Equus caballus CMC1 (C-x(9)-C motif containing 1)

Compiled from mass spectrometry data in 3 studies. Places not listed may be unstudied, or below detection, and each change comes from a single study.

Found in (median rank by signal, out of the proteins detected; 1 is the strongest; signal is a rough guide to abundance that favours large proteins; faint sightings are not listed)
• left atrium: rank 1700 of 3100 (3 studies, 1300 to 2200)
• left ventricle: rank 2100 of 3600 (2 studies, 1400 to 2700)
• right atrium: rank 2400 of 3900 (2 studies, 1700 to 3100)
• right ventricle: rank 3000 of 4600 (1 study)